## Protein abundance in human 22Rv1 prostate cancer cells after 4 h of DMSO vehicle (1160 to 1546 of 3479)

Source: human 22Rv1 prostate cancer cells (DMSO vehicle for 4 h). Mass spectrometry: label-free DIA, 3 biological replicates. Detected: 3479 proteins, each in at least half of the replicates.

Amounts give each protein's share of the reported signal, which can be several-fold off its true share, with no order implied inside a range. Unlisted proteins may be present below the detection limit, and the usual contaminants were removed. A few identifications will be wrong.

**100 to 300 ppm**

| Gene | Name |
| --- | --- |
| AAK1 | AP2-associated protein kinase 1 |
| AARS2 | Alanine--tRNA ligase, mitochondrial |
| AASDHPPT | L-aminoadipate-semialdehyde dehydrogenase-phosphopantetheinyl transferase |
| AATF | Protein AATF |
| ABHD12 | Lysophosphatidylserine lipase ABHD12 |
| ABRAXAS2 | BRISC complex subunit Abraxas 2 |
| ACAT2 | Acetyl-CoA acetyltransferase, cytosolic |
| ACSL3 | Fatty acid CoA ligase Acsl3 |
| ADAM10 | Disintegrin and metalloproteinase domain-containing protein 10 |
| ADAM9 | Disintegrin and metalloproteinase domain-containing protein 9 |
| ADH5 | Alcohol dehydrogenase class-3 |
| ADI1 | Acireductone dioxygenase |
| AGA | N(4)-(beta-N-acetylglucosaminyl)-L-asparaginase |
| AHCTF1 | Protein ELYS |
| AKAP8 | A-kinase anchor protein 8 |
| AKR1A1 | Aldo-keto reductase family 1 member A1 |
| AKT1S1 | Proline-rich AKT1 substrate 1 |
| ALDH7A1 | Alpha-aminoadipic semialdehyde dehydrogenase |
| ANXA6 | Annexin A6 |
| AP2A1 | AP-2 complex subunit alpha-1 |
| AP3S1 | AP-3 complex subunit sigma-1 |
| ARFGEF3 | Brefeldin A-inhibited guanine nucleotide-exchange protein 3 |
| ARFIP1 | Arfaptin-1 |
| ASMTL | Probable bifunctional dTTP/UTP pyrophosphatase/methyltransferase protein |
| ATP13A1 | Endoplasmic reticulum transmembrane helix translocase |
| ATP1B1 | Sodium/potassium-transporting ATPase subunit beta-1 |
| ATP2B1 | Plasma membrane calcium-transporting ATPase 1 |
| ATP5MF | ATP synthase F(0) complex subunit f, mitochondrial |
| ATPAF1 | ATP synthase mitochondrial F1 complex assembly factor 1 |
| BAG6 | Large proline-rich protein BAG6 |
| BAZ1B | Tyrosine-protein kinase BAZ1B |
| BAZ2A | Bromodomain adjacent to zinc finger domain protein 2A |
| BCAP31 | B-cell receptor-associated protein 31 |
| BCLAF1 | Bcl-2-associated transcription factor 1 |
| BOP1 | Ribosome biogenesis protein BOP1 |
| BPNT1 | 3'(2'),5'-bisphosphate nucleotidase 1 |
| BRAT1 | Integrator complex assembly factor BRAT1 |
| BRD2 | Bromodomain-containing protein 2 |
| BTF3 | Transcription factor BTF3 |
| BUB3 | Mitotic checkpoint protein BUB3 |
| BUD31 | Protein BUD31 homolog |
| BYSL | Bystin |
| CACNA2D1 | Voltage-dependent calcium channel subunit alpha-2/delta-1 |
| CAMSAP3 | Calmodulin-regulated spectrin-associated protein 3 |
| CAPN1 | Calpain-1 catalytic subunit |
| CAPZA2 | F-actin-capping protein subunit alpha-2 |
| CARS1 | Cysteine--tRNA ligase, cytoplasmic |
| CBLL1 | E3 ubiquitin-protein ligase Hakai |
| CBS | Cystathionine beta-synthase |
| CD151 | CD151 antigen |
| CD320 | CD320 antigen |
| CDC40 | Pre-mRNA-processing factor 17 |
| CDH1 | Cadherin-1 |
| CGGBP1 | CGG triplet repeat-binding protein 1 |
| CHAF1A | Chromatin assembly factor 1 subunit A |
| CHD4 | Chromodomain-helicase-DNA-binding protein 4 |
| CHMP1A | Charged multivesicular body protein 1a |
| CISD1 | CDGSH iron-sulfur domain-containing protein 1 |
| CKAP5 | Cytoskeleton-associated protein 5 |
| CLPB | Mitochondrial disaggregase |
| CMAS | N-acylneuraminate cytidylyltransferase |
| CNBP | CCHC-type zinc finger nucleic acid binding protein |
| COASY | Bifunctional coenzyme A synthase |
| COLGALT1 | Procollagen galactosyltransferase 1 |
| COPE | Coatomer subunit epsilon |
| COPS4 | COP9 signalosome complex subunit 4 |
| COQ6 | Ubiquinone biosynthesis monooxygenase COQ6, mitochondrial |
| CRIP2 | Cysteine-rich protein 2 |
| CRKL | Crk-like protein |
| CRNKL1 | Crooked neck-like protein 1 |
| CRYZ | Quinone oxidoreductase |
| CSTF2T | Cleavage stimulation factor subunit 2 tau variant |
| CTNNBL1 | Beta-catenin-like protein 1 |
| CYRIB | CYFIP-related Rac1 interactor B |
| DARS2 | Aspartate--tRNA ligase, mitochondrial |
| DCPS | m7GpppX diphosphatase |
| DCTPP1 | dCTP pyrophosphatase 1 |
| DDAH2 | Putative hydrolase DDAH2 |
| DDX27 | Probable ATP-dependent RNA helicase DDX27 |
| DDX46 | Probable ATP-dependent RNA helicase DDX46 |
| DECR1 | 2,4-dienoyl-CoA reductase [(3E)-enoyl-CoA-producing], mitochondrial |
| DECR2 | Peroxisomal 2,4-dienoyl-CoA reductase [(3E)-enoyl-CoA-producing] |
| DHRS4 | Dehydrogenase/reductase SDR family member 4 |
| DIAPH1 | Protein diaphanous homolog 1 |
| DNAJA2 | DnaJ homolog subfamily A member 2 |
| DNAJC10 | DnaJ homolog subfamily C member 10 |
| DNAJC7 | DnaJ homolog subfamily C member 7 |
| DNM1L | Dynamin-1-like protein |
| DNMT1 | DNA (cytosine-5)-methyltransferase 1 |
| DRG1 | Developmentally-regulated GTP-binding protein 1 |
| DSTN | Destrin |
| DTD1 | D-aminoacyl-tRNA deacylase 1 |
| DUSP3 | Dual specificity protein phosphatase 3 |
| ECHDC2 | Enoyl-CoA hydratase domain-containing protein 2, mitochondrial |
| EDC4 | Enhancer of mRNA-decapping protein 4 |
| EHD4 | EH domain-containing protein 4 |
| EIF3C | Eukaryotic translation initiation factor 3 subunit C |
| EMC8 | ER membrane protein complex subunit 8 |
| EMG1 | Ribosomal RNA small subunit methyltransferase NEP1 |
| ERGIC1 | Endoplasmic reticulum-Golgi intermediate compartment protein 1 |
| ESRP2 | Epithelial splicing regulatory protein 2 |
| ETF1 | Eukaryotic peptide chain release factor subunit 1 |
| ETFDH | Electron transfer flavoprotein-ubiquinone oxidoreductase, mitochondrial |
| ETHE1 | Persulfide dioxygenase ETHE1, mitochondrial |
| EXOSC10 | Exosome complex component 10 |
| EXOSC6 | Exosome complex component MTR3 |
| F11R | Junctional adhesion molecule A |
| FASTKD5 | FAST kinase domain-containing protein 5, mitochondrial |
| FDX1 | Adrenodoxin, mitochondrial |
| FKBP10 | Peptidyl-prolyl cis-trans isomerase FKBP10 |
| FKBP8 | Peptidyl-prolyl cis-trans isomerase FKBP8 |
| FLOT1 | Flotillin-1 |
| FLYWCH2 | FLYWCH family member 2 |
| FN1 | Fibronectin |
| FOLH1 | Glutamate carboxypeptidase 2 |
| FOXK1 | Forkhead box protein K1 |
| FOXRED1 | FAD-dependent oxidoreductase domain-containing protein 1 |
| FTO | Alpha-ketoglutarate-dependent dioxygenase FTO |
| FUNDC2 | FUN14 domain-containing protein 2 |
| GAK | Cyclin-G-associated kinase |
| GAR1 | H/ACA ribonucleoprotein complex subunit 1 |
| GATAD2A | Transcriptional repressor p66-alpha |
| GCLM | Glutamate--cysteine ligase regulatory subunit |
| GCSH | Glycine cleavage system H protein, mitochondrial |
| GFUS | GDP-L-fucose synthase |
| GLS | Glutaminase kidney isoform, mitochondrial |
| GNAI2 | Guanine nucleotide-binding protein G(i) subunit alpha-2 |
| GNL3 | Guanine nucleotide-binding protein-like 3 |
| GPHN | Gephyrin |
| GPKOW | G-patch domain and KOW motifs-containing protein |
| GRB2 | Growth factor receptor-bound protein 2 |
| GSK3B | Glycogen synthase kinase-3 beta |
| GSTK1 | Glutathione S-transferase kappa 1 |
| GTF2F1 | General transcription factor IIF subunit 1 |
| H2AC11/H2AC7/H2AC20/… | Histone H2A type 1 |
| HADH | Hydroxyacyl-coenzyme A dehydrogenase, mitochondrial |
| HAT1 | Histone acetyltransferase type B catalytic subunit |
| HEATR3 | HEAT repeat-containing protein 3 |
| HEXIM1 | Protein HEXIM1 |
| HLTF | Helicase-like transcription factor |
| HMOX2 | Heme oxygenase 2 |
| HNRNPUL1 | Heterogeneous nuclear ribonucleoprotein U-like protein 1 |
| HSPA2 | Heat shock-related 70 kDa protein 2 |
| HUWE1 | E3 ubiquitin-protein ligase HUWE1 |
| IARS1 | Isoleucine--tRNA ligase, cytoplasmic |
| IGF2BP3 | Insulin-like growth factor 2 mRNA-binding protein 3 |
| IGFBP2 | Insulin-like growth factor-binding protein 2 |
| ILVBL | 2-hydroxyacyl-CoA lyase 2 |
| IMPA1 | Inositol monophosphatase 1 |
| IRF2BP1 | Interferon regulatory factor 2-binding protein 1 |
| ISG15 | Ubiquitin-like protein ISG15 |
| JUP | Junction plakoglobin |
| KARS1 | Lysine--tRNA ligase |
| KDM2A | Lysine-specific demethylase 2A |
| KIAA1143 | Uncharacterized protein KIAA1143 |
| KIF4A | Chromosome-associated kinesin KIF4A |
| KRI1 | Protein KRI1 homolog |
| KRT7 | Keratin, type II cytoskeletal 7 |
| KYAT3 | Kynurenine--oxoglutarate transaminase 3 |
| L1RE1 | LINE-1 retrotransposable element ORF1 protein |
| LAD1 | Ladinin-1 |
| LAMTOR5 | Ragulator complex protein LAMTOR5 |
| LARP7 | La-related protein 7 |
| LEMD2 | LEM domain-containing protein 2 |
| LEMD3 | Inner nuclear membrane protein Man1 |
| LIG1 | DNA ligase 1 |
| LIG3 | DNA ligase 3 |
| LRRFIP1 | Leucine-rich repeat flightless-interacting protein 1 |
| LSM12 | Protein LSM12 |
| LSM6 | U6 snRNA-associated Sm-like protein LSm6 |
| MACROD1 | ADP-ribose glycohydrolase MACROD1 |
| MAGED2 | Melanoma-associated antigen D2 |
| MANF | Mesencephalic astrocyte-derived neurotrophic factor |
| MAP2 | Microtubule-associated protein 2 |
| MBNL2/MBNL1 | Muscleblind-like protein 2 |
| MCCC1 | Methylcrotonoyl-CoA carboxylase subunit alpha, mitochondrial |
| MEPCE | 7SK snRNA methylphosphate capping enzyme |
| METAP1 | Methionine aminopeptidase 1 |
| MLPH | Melanophilin |
| MPHOSPH10 | U3 small nucleolar ribonucleoprotein protein MPP10 |
| MPST | 3-mercaptopyruvate sulfurtransferase |
| MRPL16 | Large ribosomal subunit protein uL16m |
| MRPL18 | Large ribosomal subunit protein uL18m |
| MRPL55 | Large ribosomal subunit protein mL55 |
| MRPS18A | Large ribosomal subunit protein mL66 |
| MRPS27 | Small ribosomal subunit protein mS27 |
| MRPS34 | Small ribosomal subunit protein mS34 |
| MRPS35 | Small ribosomal subunit protein mS35 |
| MTA2 | Metastasis-associated protein MTA2 |
| MTAP | S-methyl-5'-thioadenosine phosphorylase |
| MTREX | Exosome RNA helicase MTR4 |
| MYADM | Myeloid-associated differentiation marker |
| MYBBP1A | Myb-binding protein 1A |
| NAA15 | N-alpha-acetyltransferase 15, NatA auxiliary subunit |
| NAP1L1 | Nucleosome assembly protein 1-like 1 |
| NAP1L4 | Nucleosome assembly protein 1-like 4 |
| NCAPD3 | Condensin-2 complex subunit D3 |
| NCOR2 | Nuclear receptor corepressor 2 |
| NDUFAF3 | NADH dehydrogenase [ubiquinone] 1 alpha subcomplex assembly factor 3 |
| NDUFB8 | NADH dehydrogenase [ubiquinone] 1 beta subcomplex subunit 8, mitochondrial |
| NDUFS2 | NADH dehydrogenase [ubiquinone] iron-sulfur protein 2, mitochondrial |
| NDUFS6 | NADH dehydrogenase [ubiquinone] iron-sulfur protein 6, mitochondrial |
| NECAP1 | Adaptin ear-binding coat-associated protein 1 |
| NELFA | Negative elongation factor A |
| NELFE | Negative elongation factor E |
| NFS1 | Cysteine desulfurase |
| NNT | NAD(P) transhydrogenase, mitochondrial |
| NOM1 | Nucleolar MIF4G domain-containing protein 1 |
| NOMO1 | BOS complex subunit NOMO1 |
| NOP10 | H/ACA ribonucleoprotein complex subunit 3 |
| NOP14 | Nucleolar protein 14 |
| NOP16 | Nucleolar protein 16 |
| NOP53 | Ribosome biogenesis protein NOP53 |
| NOP56 | Nucleolar protein 56 |
| NPEPPS | Puromycin-sensitive aminopeptidase |
| NRAS/KRAS | GTPase NRas |
| NSF | Vesicle-fusing ATPase |
| NUDT21 | Cleavage and polyadenylation specificity factor subunit 5 |
| NUDT5 | ADP-sugar pyrophosphatase |
| NUDT9 | ADP-ribose pyrophosphatase, mitochondrial |
| NUP205 | Nuclear pore complex protein Nup205 |
| NUP214 | Nuclear pore complex protein Nup214 |
| NUP85 | Nuclear pore complex protein Nup85 |
| OLA1 | Obg-like ATPase 1 |
| OXSR1 | Serine/threonine-protein kinase OSR1 |
| PACSIN2 | Protein kinase C and casein kinase substrate in neurons protein 2 |
| PBLD | Phenazine biosynthesis-like domain-containing protein |
| PDCD11 | Protein RRP5 homolog |
| PDHA1 | Pyruvate dehydrogenase E1 component subunit alpha, somatic form, mitochondrial |
| PDHX | Pyruvate dehydrogenase protein X component, mitochondrial |
| PDXDC1 | Pyridoxal-dependent decarboxylase domain-containing protein 1 |
| PDXK | Pyridoxal kinase |
| PEG10 | Retrotransposon-derived protein PEG10 |
| PFDN1 | Prefoldin subunit 1 |
| PFKL | ATP-dependent 6-phosphofructokinase, liver type |
| PFKM | ATP-dependent 6-phosphofructokinase, muscle type |
| PGM2 | Phosphopentomutase |
| PHAX | Phosphorylated adapter RNA export protein |
| PHF5A | PHD finger-like domain-containing protein 5A |
| PHF8 | Histone lysine demethylase PHF8 |
| PHIP | PH-interacting protein |
| PHPT1 | 14 kDa phosphohistidine phosphatase |
| PIGT | GPI-anchor transamidase component PIGT |
| PIH1D1 | PIH1 domain-containing protein 1 |
| PLGRKT | Plasminogen receptor (KT) |
| PLPBP | Pyridoxal phosphate homeostasis protein |
| PLRG1 | Pleiotropic regulator 1 |
| PNKP | Bifunctional polynucleotide phosphatase/kinase |
| POLDIP2 | Polymerase delta-interacting protein 2 |
| POLR1A | DNA-directed RNA polymerase I subunit RPA1 |
| POLR1E | DNA-directed RNA polymerase I subunit RPA49 |
| POLR2A | DNA-directed RNA polymerase II subunit RPB1 |
| POLR2F | DNA-directed RNA polymerases I, II, and III subunit RPABC2 |
| PPAT | Amidophosphoribosyltransferase |
| PPP3CA | Protein phosphatase 3 catalytic subunit alpha |
| PREB | Guanine nucleotide-exchange factor SEC12 |
| PRPF31 | U4/U6 small nuclear ribonucleoprotein Prp31 |
| PRRC1 | Protein PRRC1 |
| PRRC2A | Protein PRRC2A |
| PRRC2C | Protein PRRC2C |
| PSMA2 | Proteasome subunit alpha type-2 |
| PSMA3 | Proteasome subunit alpha type-3 |
| PSMB4 | Proteasome subunit beta type-4 |
| PSMD6 | 26S proteasome non-ATPase regulatory subunit 6 |
| PSMD8 | 26S proteasome non-ATPase regulatory subunit 8 |
| PSME1 | Proteasome activator complex subunit 1 |
| PSMF1 | Proteasome inhibitor PI31 subunit |
| PSPH | Phosphoserine phosphatase |
| PTDSS2 | Phosphatidylserine synthase 2 |
| PTGR1 | Prostaglandin reductase 1 |
| PUM1 | Pumilio homolog 1 |
| PURB | Transcriptional regulator protein Pur-beta |
| PUS1 | Pseudouridylate synthase 1 homolog |
| PUS7 | Pseudouridylate synthase 7 homolog |
| QTRT1 | Queuine tRNA-ribosyltransferase catalytic subunit 1 |
| RAB14 | Ras-related protein Rab-14 |
| RAB5C | Ras-related protein Rab-5C |
| RAC1 | Ras-related C3 botulinum toxin substrate 1 |
| RANBP2 | E3 SUMO-protein ligase RanBP2 |
| RANBP3 | Ran-binding protein 3 |
| RAP1GDS1 | Rap1 GTPase-GDP dissociation stimulator 1 |
| RARS1 | Arginine--tRNA ligase, cytoplasmic |
| RAVER1 | Ribonucleoprotein PTB-binding 1 |
| RBM10 | RNA-binding protein 10 |
| RBM15 | RNA-binding protein 15 |
| RBM22 | Pre-mRNA-splicing factor RBM22 |
| RBM7 | RNA-binding protein 7 |
| RCC1L | RCC1-like G exchanging factor-like protein |
| RHOT1 | Mitochondrial Rho GTPase 1 |
| RNF2 | E3 ubiquitin-protein ligase RING2 |
| RNF20 | E3 ubiquitin-protein ligase BRE1A |
| RPAP3 | RNA polymerase II-associated protein 3 |
| RPL32 | Large ribosomal subunit protein eL32 |
| RPL34 | Large ribosomal subunit protein eL34 |
| RPRD1A | Regulation of nuclear pre-mRNA domain-containing protein 1A |
| RPRD1B | Regulation of nuclear pre-mRNA domain-containing protein 1B |
| RPS9 | Small ribosomal subunit protein uS4 |
| RRP1B | Ribosomal RNA processing protein 1 homolog B |
| SAP130 | Histone deacetylase complex subunit SAP130 |
| SARG | Specifically androgen-regulated gene protein |
| SART1 | U4/U6.U5 tri-snRNP-associated protein 1 |
| SCFD1 | Sec1 family domain-containing protein 1 |
| SCO1 | Protein SCO1 homolog, mitochondrial |
| SDSL | Serine dehydratase-like |
| SEC23IP | SEC23-interacting protein |
| SELENOM | Selenoprotein M |
| SEPTIN9 | Septin-9 |
| SERPINB1 | Leukocyte elastase inhibitor |
| SF3B1 | Splicing factor 3B subunit 1 |
| SF3B6 | Splicing factor 3B subunit 6 |
| SGSH | N-sulphoglucosamine sulphohydrolase |
| SLC25A22 | Mitochondrial glutamate carrier 1 |
| SLC25A6 | ADP/ATP translocase 3 |
| SMARCA4 | SWI/SNF-related matrix-associated actin-dependent regulator of chromatin subfamily A member 4 |
| SMARCA5 | SWI/SNF-related matrix-associated actin-dependent regulator of chromatin subfamily A member 5 |
| SNAP29 | Synaptosomal-associated protein 29 |
| SNRPB2 | U2 small nuclear ribonucleoprotein B'' |
| SNU13 | NHP2-like protein 1 |
| SNX3 | Sorting nexin-3 |
| SNX5 | Sorting nexin-5 |
| SPINK1 | Serine protease inhibitor Kazal-type 1 |
| SPOUT1 | 28S rRNA (uridine-N(3))-methyltransferase |
| SPTBN1 | Spectrin beta chain, non-erythrocytic 1 |
| SQSTM1 | Sequestosome-1 |
| SRP68 | Signal recognition particle subunit SRP68 |
| SRPK1 | SRSF protein kinase 1 |
| SSU72 | RNA polymerase II subunit A C-terminal domain phosphatase SSU72 |
| STAU1 | Double-stranded RNA-binding protein Staufen homolog 1 |
| STIM1 | Stromal interaction molecule 1 |
| STOM | Stomatin |
| STXBP2 | Syntaxin-binding protein 2 |
| SUCLA2 | Succinate--CoA ligase [ADP-forming] subunit beta, mitochondrial |
| SUCLG2 | Succinate--CoA ligase [GDP-forming] subunit beta, mitochondrial |
| SYNCRIP | Heterogeneous nuclear ribonucleoprotein Q |
| TAF9 | Transcription initiation factor TFIID subunit 9 |
| TARS2 | Threonine--tRNA ligase, mitochondrial |
| TBC1D15 | TBC1 domain family member 15 |
| TBCB | Tubulin-folding cofactor B |
| TEX264 | Testis-expressed protein 264 |
| TFAM | Transcription factor A, mitochondrial |
| THEM6 | Protein THEM6 |
| THUMPD1 | THUMP domain-containing protein 1 |
| TIA1/TIAL1 | Cytotoxic granule associated RNA binding protein TIA1 |
| TIMM50 | Mitochondrial import inner membrane translocase subunit TIM50 |
| TIPRL | TIP41-like protein |
| TJP1 | Tight junction protein 1 |
| TMED9 | Transmembrane emp24 domain-containing protein 9 |
| TOMM34 | Mitochondrial import receptor subunit TOM34 |
| TOMM70 | Mitochondrial import receptor subunit TOM70 |
| TOX4 | TOX high mobility group box family member 4 |
| TP53RK | EKC/KEOPS complex subunit TP53RK |
| TPD52 | Tumor protein D52 |
| TPD52L1 | Tumor protein D53 |
| TPT1 | Translationally-controlled tumor protein |
| TRAPPC3 | Trafficking protein particle complex subunit 3 |
| TRMT61A | tRNA (adenine(58)-N(1))-methyltransferase catalytic subunit TRMT61A |
| TST | Thiosulfate sulfurtransferase |
| TTC1 | Tetratricopeptide repeat protein 1 |
| TXNDC12 | Thioredoxin domain-containing protein 12 |
| TYMS | Thymidylate synthase |
| U2SURP | U2 snRNP-associated SURP motif-containing protein |
| UBA5 | Ubiquitin-like modifier-activating enzyme 5 |
| UBA6 | Ubiquitin-like modifier-activating enzyme 6 |
| UBE2V2 | Ubiquitin-conjugating enzyme E2 variant 2 |
| UBE2Z | Ubiquitin-conjugating enzyme E2 Z |
| UBR4 | E3 ubiquitin-protein ligase UBR4 |
| UBTF | Nucleolar transcription factor 1 |
| UBXN1 | UBX domain-containing protein 1 |
| UFL1 | E3 UFM1-protein ligase 1 |
| UNG | Uracil-DNA glycosylase |
| UQCRB | Cytochrome b-c1 complex subunit 7 |
| VAMP2 | Vesicle-associated membrane protein 2 |
| VPS26A | Vacuolar protein sorting-associated protein 26A |
| VPS4B | Vacuolar protein sorting-associated protein 4B |
| VTI1B | Vesicle transport through interaction with t-SNAREs homolog 1B |
| VWA5B2 | von Willebrand factor A domain-containing protein 5B2 |
| WARS1 | Tryptophan--tRNA ligase, cytoplasmic |
| WDHD1 | WD repeat and HMG-box DNA-binding protein 1 |
| WDR77 | Methylosome protein WDR77 |
| WIPF2 | WAS/WASL-interacting protein family member 2 |
| YES1/SRC | Tyrosine-protein kinase Yes |
| YRDC | Threonylcarbamoyl-AMP synthase |
| YWHAB | 14-3-3 protein beta/alpha |
| YWHAH | 14-3-3 protein eta |
| ZFPL1 | Zinc finger protein-like 1 |
| ZNF24 | Zinc finger protein 24 |
| ZNRD2 | Protein ZNRD2 |